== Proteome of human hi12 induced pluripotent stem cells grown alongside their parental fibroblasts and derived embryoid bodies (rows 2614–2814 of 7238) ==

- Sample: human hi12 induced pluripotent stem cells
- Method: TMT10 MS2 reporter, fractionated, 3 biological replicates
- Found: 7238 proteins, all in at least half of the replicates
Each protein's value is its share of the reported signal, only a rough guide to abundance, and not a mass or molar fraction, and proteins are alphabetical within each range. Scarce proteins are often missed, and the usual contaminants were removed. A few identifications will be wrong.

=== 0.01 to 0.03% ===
- AARS2 – Alanine--tRNA ligase, mitochondrial [Q5JTZ9]
- ADAM10 – Disintegrin and metalloproteinase domain-containing protein 10 [O14672]
- AFF4 – AF4/FMR2 family member 4 [Q9UHB7]
- AP2A2 – AP-2 complex subunit alpha-2 [O94973]
- APPL2 – DCC-interacting protein 13-beta [Q8NEU8]
- ARF1/ARF3 – ADP-ribosylation factor 1 [P84077]
- ARHGEF40 – Rho guanine nucleotide exchange factor 40 [Q8TER5]
- ARPC4 – Actin-related protein 2/3 complex subunit 4 [P59998]
- ARPC5 – Actin-related protein 2/3 complex subunit 5 [O15511]
- ATAD3A – ATPase family AAA domain-containing protein 3A [Q9NVI7]
- ATP5PF – ATP synthase peripheral stalk subunit F6, mitochondrial [P18859]
- ATP6V0A1 – V-type proton ATPase 116 kDa subunit a 1 [Q93050]
- AURKB – Aurora kinase B [Q96GD4]
- BRIX1 – Ribosome biogenesis protein BRX1 homolog [Q8TDN6]
- CALCOCO1 – Calcium-binding and coiled-coil domain-containing protein 1 [Q9P1Z2]
- CARS2 – Probable cysteine--tRNA ligase, mitochondrial [Q9HA77]
- CCDC43 – Coiled-coil domain-containing protein 43 [Q96MW1]
- CCNB2 – G2/mitotic-specific cyclin-B2 [O95067]
- CCS – Copper chaperone for superoxide dismutase [O14618]
- CHEK2 – Serine/threonine-protein kinase Chk2 [O96017]
- CHMP1A – Charged multivesicular body protein 1a [Q9HD42]
- CHMP7 – Charged multivesicular body protein 7 [Q8WUX9]
- CISD2 – CDGSH iron-sulfur domain-containing protein 2 [Q8N5K1]
- CSNK2B – Casein kinase II subunit beta [P67870]
- CUSTOS – Protein CUSTOS [Q96C57]
- DAB2IP – Disabled homolog 2-interacting protein [Q5VWQ8]
- DAXX – Death domain-associated protein 6 [Q9UER7]
- DDX39A – ATP-dependent RNA helicase DDX39A [O00148]
- DHRS4 – Dehydrogenase/reductase SDR family member 4 [Q9BTZ2]
- DNAJC19 – Mitochondrial import inner membrane translocase subunit TIM14 [Q96DA6]
- DRG2 – Developmentally-regulated GTP-binding protein 2 [P55039]
- ECI2 – Enoyl-CoA delta isomerase 2 [O75521]
- EIF2D – Eukaryotic translation initiation factor 2D [P41214]
- ERLEC1 – Endoplasmic reticulum lectin 1 [Q96DZ1]
- EXOC3 – Exocyst complex component 3 [O60645]
- FBXO2 – F-box only protein 2 [Q9UK22]
- FCHO2 – F-BAR domain only protein 2 [Q0JRZ9]
- GAP43 – Neuromodulin [P17677]
- GINS1 – DNA replication complex GINS protein PSF1 [Q14691]
- GLUL – Glutamine synthetase [P15104]
- GMFB – Glia maturation factor beta [P60983]
- GSK3B – Glycogen synthase kinase-3 beta [P49841]
- H2AZ2/H2AZ1 – Histone H2A.V [Q71UI9]
- HM13 – Signal peptide peptidase [Q8TCT9]
- IFT74 – Intraflagellar transport protein 74 homolog [Q96LB3]
- LARP4B – La-related protein 4B [Q92615]
- LIMS1 – LIM and senescent cell antigen-like-containing domain protein 1 [P48059]
- LRRC42 – Leucine-rich repeat-containing protein 42 [Q9Y546]
- MACROH2A1 – Core histone macro-H2A.1 [O75367]
- MAGED1 – Melanoma-associated antigen D1 [Q9Y5V3]
- MAGED4 – Melanoma-associated antigen D4 [Q96JG8]
- MCCC2 – Methylcrotonoyl-CoA carboxylase beta chain, mitochondrial [Q9HCC0]
- MED23 – Mediator of RNA polymerase II transcription subunit 23 [Q9ULK4]
- METTL2A – tRNA N(3)-cytidine methyltransferase METTL2A [Q96IZ6]
- MGST1 – Microsomal glutathione S-transferase 1 [P10620]
- MRI1 – Methylthioribose-1-phosphate isomerase [Q9BV20]
- MRPL38 – Large ribosomal subunit protein mL38 [Q96DV4]
- MRPS23 – Small ribosomal subunit protein mS23 [Q9Y3D9]
- MRPS6 – Small ribosomal subunit protein bS6m [P82932]
- NARS2 – Asparaginyl-tRNA synthetase [Q96I59]
- NCBP2 – Nuclear cap-binding protein subunit 2 [P52298]
- NCK1 – SH2/SH3 adapter protein NCK1 [P16333]
- NEFM – Neurofilament medium polypeptide [P07197]
- NHERF2 – Na(+)/H(+) exchange regulatory cofactor NHE-RF2 [Q15599]
- NOL7 – U3 small nucleolar RNA-associated protein NOL7 [Q9UMY1]
- NUDCD3 – NudC domain-containing protein 3 [Q8IVD9]
- NUSAP1 – Nucleolar and spindle-associated protein 1 [Q9BXS6]
- OCRL – Inositol polyphosphate 5-phosphatase OCRL [Q01968]
- OTUD6B – Deubiquitinase OTUD6B [Q8N6M0]
- OTULIN – Ubiquitin thioesterase otulin [Q96BN8]
- OXSR1 – Serine/threonine-protein kinase OSR1 [O95747]
- P3H3 – Prolyl 3-hydroxylase 3 [Q8IVL6]
- PALLD – Palladin [Q8WX93]
- PANK2 – Pantothenate kinase 2, mitochondrial [Q9BZ23]
- PCMT1 – Protein-L-isoaspartate(D-aspartate) O-methyltransferase [P22061]
- PCYOX1 – Prenylcysteine oxidase 1 [Q9UHG3]
- PDE12 – 2',5'-phosphodiesterase 12 [Q6L8Q7]
- PITHD1 – PITH domain-containing protein 1 [Q9GZP4]
- PLOD3 – Multifunctional procollagen lysine hydroxylase and glycosyltransferase LH3 [O60568]
- POFUT2 – GDP-fucose protein O-fucosyltransferase 2 [Q9Y2G5]
- POLDIP2 – Polymerase delta-interacting protein 2 [Q9Y2S7]
- POLR2G – DNA-directed RNA polymerase II subunit RPB7 [P62487]
- POLR3D – DNA-directed RNA polymerase III subunit RPC4 [P05423]
- PPA2 – Inorganic pyrophosphatase 2, mitochondrial [Q9H2U2]
- PPIF – Peptidyl-prolyl cis-trans isomerase F, mitochondrial [P30405]
- PPP2R5D – Serine/threonine-protein phosphatase 2A 56 kDa regulatory subunit delta isoform [Q14738]
- PRKACB – cAMP-dependent protein kinase catalytic subunit beta [P22694]
- PRPSAP2 – Phosphoribosyl pyrophosphate synthase-associated protein 2 [O60256]
- RAB3B – Ras-related protein Rab-3B [P20337]
- RASA3 – Ras GTPase-activating protein 3 [Q14644]
- RB1 – Retinoblastoma-associated protein [P06400]
- RBM7 – RNA-binding protein 7 [Q9Y580]
- RCN2 – Reticulocalbin-2 [Q14257]
- RHOC – Rho-related GTP-binding protein RhoC [P08134]
- RIDA – 2-iminobutanoate/2-iminopropanoate deaminase [P52758]
- RPP30 – Ribonuclease P protein subunit p30 [P78346]
- RPS29 – Small ribosomal subunit protein uS14 [P62273]
- RYBP – RING1 and YY1-binding protein [Q8N488]
- SERF2 – Small EDRK-rich factor 2 [P84101]
- SHROOM3 – Protein Shroom3 [Q8TF72]
- SLC4A7 – Sodium bicarbonate cotransporter 3 [Q9Y6M7]
- SLU7 – Pre-mRNA-splicing factor SLU7 [O95391]
- SMARCD2 – SWI/SNF-related matrix-associated actin-dependent regulator of chromatin subfamily D member 2 [Q92925]
- SMN1 – Survival motor neuron protein [Q16637]
- SPG7 – Mitochondrial inner membrane m-AAA protease component paraplegin [Q9UQ90]
- SRPRB – Signal recognition particle receptor subunit beta [Q9Y5M8]
- STK33 – Serine/threonine-protein kinase 33 [Q9BYT3]
- STXBP4 – Syntaxin-binding protein 4 [Q6ZWJ1]
- SZRD1 – SUZ RNA-binding domain-containing [Q7Z422]
- TBC1D5 – TBC1 domain family member 5 [Q92609]
- TBK1 – Serine/threonine-protein kinase TBK1 [Q9UHD2]
- TBL1XR1 – F-box-like/WD repeat-containing protein TBL1XR1 [Q9BZK7]
- TFB2M – Dimethyladenosine transferase 2, mitochondrial [Q9H5Q4]
- TM9SF2 – Transmembrane 9 superfamily member 2 [Q99805]
- TRIM25 – E3 ubiquitin/ISG15 ligase TRIM25 [Q14258]
- TRIM26 – Tripartite motif-containing protein 26 [Q12899]
- UBE2G1 – Ubiquitin-conjugating enzyme E2 G1 [P62253]
- UBL5 – Ubiquitin-like protein 5 [Q9BZL1]
- UQCRQ – Cytochrome b-c1 complex subunit 8 [O14949]
- USP34 – Ubiquitin carboxyl-terminal hydrolase 34 [Q70CQ2]
- VPS45 – Vacuolar protein sorting-associated protein 45 [Q9NRW7]
- WDR26 – WD repeat-containing protein 26 [Q9H7D7]
- WFS1 – Wolframin [O76024]
- WNK2 – Serine/threonine-protein kinase WNK2 [Q9Y3S1]
- YEATS4 – YEATS domain-containing protein 4 [O95619]
- ZNF318 – Zinc finger protein 318 [Q5VUA4]
- ZNF451 – E3 SUMO-protein ligase ZNF451 [Q9Y4E5]

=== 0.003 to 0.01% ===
- ACAD8 – Isobutyryl-CoA dehydrogenase, mitochondrial [Q9UKU7]
- ACTR10 – Actin-related protein 10 [Q9NZ32]
- ADA – Adenosine deaminase [P00813]
- ARFGAP3 – ADP-ribosylation factor GTPase-activating protein 3 [Q9NP61]
- ARHGEF16 – Rho guanine nucleotide exchange factor 16 [Q5VV41]
- ATP5F1D – ATP synthase F(1) complex subunit delta, mitochondrial [P30049]
- C8orf33 – UPF0488 protein C8orf33 [Q9H7E9]
- CARHSP1 – Calcium-regulated heat-stable protein 1 [Q9Y2V2]
- CASKIN2 – Caskin-2 [Q8WXE0]
- CEP85 – Centrosomal protein of 85 kDa [Q6P2H3]
- CEP97 – Centrosomal protein of 97 kDa [Q8IW35]
- CHML – Rab proteins geranylgeranyltransferase component A 2 [P26374]
- CSNK1D – Casein kinase I isoform delta [P48730]
- DAPK3 – Death-associated protein kinase 3 [O43293]
- DPF2 – Zinc finger protein ubi-d4 [Q92785]
- DTD1 – D-aminoacyl-tRNA deacylase 1 [Q8TEA8]
- DZIP3 – E3 ubiquitin-protein ligase DZIP3 [Q86Y13]
- ENOPH1 – Enolase-phosphatase E1 [Q9UHY7]
- ERLIN1 – Erlin-1 [O75477]
- EXOSC6 – Exosome complex component MTR3 [Q5RKV6]
- FDX1 – Adrenodoxin, mitochondrial [P10109]
- GATB – Glutamyl-tRNA(Gln) amidotransferase subunit B, mitochondrial [O75879]
- GGA2 – ADP-ribosylation factor-binding protein GGA2 [Q9UJY4]
- GGA3 – ADP-ribosylation factor-binding protein GGA3 [Q9NZ52]
- GHITM – Growth hormone-inducible transmembrane protein [Q9H3K2]
- GNAI3 – Guanine nucleotide-binding protein G(i) subunit alpha-3 [P08754]
- HNRNPH2 – Heterogeneous nuclear ribonucleoprotein H2 [P55795]
- HSD17B7 – 3-keto-steroid reductase/17-beta-hydroxysteroid dehydrogenase 7 [P56937]
- KPNA4 – Importin subunit alpha-3 [O00629]
- MAK16 – Protein MAK16 homolog [Q9BXY0]
- MIB1 – E3 ubiquitin-protein ligase MIB1 [Q86YT6]
- MID1 – E3 ubiquitin-protein ligase Midline-1 [O15344]
- MPHOSPH6 – M-phase phosphoprotein 6 [Q99547]
- MRPL21 – Large ribosomal subunit protein bL21m [Q7Z2W9]
- MTG1 – Mitochondrial ribosome-associated GTPase 1 [Q9BT17]
- NCAPG2 – Condensin-2 complex subunit G2 [Q86XI2]
- NCSTN – Nicastrin [Q92542]
- NEDD4L – E3 ubiquitin-protein ligase NEDD4-like [Q96PU5]
- NOL9 – Polynucleotide 5'-hydroxyl-kinase NOL9 [Q5SY16]
- NT5DC1 – 5'-nucleotidase domain-containing protein 1 [Q5TFE4]
- NUCB2 – Nucleobindin-2 [P80303]
- NUDT16L1 – Tudor-interacting repair regulator protein [Q9BRJ7]
- ORC4 – Origin recognition complex subunit 4 [O43929]
- PAPOLG – Poly(A) polymerase gamma [Q9BWT3]
- PEG10 – Retrotransposon-derived protein PEG10 [Q86TG7]
- PIP4K2A – Phosphatidylinositol 5-phosphate 4-kinase type-2 alpha [P48426]
- PLOD2 – Procollagen-lysine,2-oxoglutarate 5-dioxygenase 2 [O00469]
- PPM1A – Protein phosphatase 1A [P35813]
- PRDX4 – Peroxiredoxin-4 [Q13162]
- PRIM1 – DNA primase small subunit [P49642]
- PRXL2A – Peroxiredoxin-like 2A [Q9BRX8]
- QRICH1 – Transcriptional regulator QRICH1 [Q2TAL8]
- QTRT2 – Queuine tRNA-ribosyltransferase accessory subunit 2 [Q9H974]
- RAB5C – Ras-related protein Rab-5C [P51148]
- RMI2 – RecQ-mediated genome instability protein 2 [Q96E14]
- RPL37A – Large ribosomal subunit protein eL43 [P61513]
- SC5D – Lathosterol oxidase [O75845]
- SELENOF – Selenoprotein F [O60613]
- SNX12 – Sorting nexin-12 [Q9UMY4]
- SP1 – Transcription factor Sp1 [P08047]
- STX7 – Syntaxin-7 [O15400]
- STXBP1 – Syntaxin-binding protein 1 [P61764]
- SYF2 – Pre-mRNA-splicing factor SYF2 [O95926]
- THADA – tRNA (32-2'-O)-methyltransferase regulator THADA [Q6YHU6]
- THNSL1 – Threonine synthase-like 1 [Q8IYQ7]
- TIMM8B – Mitochondrial import inner membrane translocase subunit Tim8 B [Q9Y5J9]
- TIMMDC1 – Complex I assembly factor TIMMDC1, mitochondrial [Q9NPL8]
- TMED9 – Transmembrane emp24 domain-containing protein 9 [Q9BVK6]
- TMEM43 – Transmembrane protein 43 [Q9BTV4]
- TRIR – Telomerase RNA component interacting RNase [Q9BQ61]
- USP16 – Ubiquitin carboxyl-terminal hydrolase 16 [Q9Y5T5]
- WDR5 – WD repeat-containing protein 5 [P61964]
- WDR77 – Methylosome protein WDR77 [Q9BQA1]
- ZHX2 – Zinc fingers and homeoboxes protein 2 [Q9Y6X8]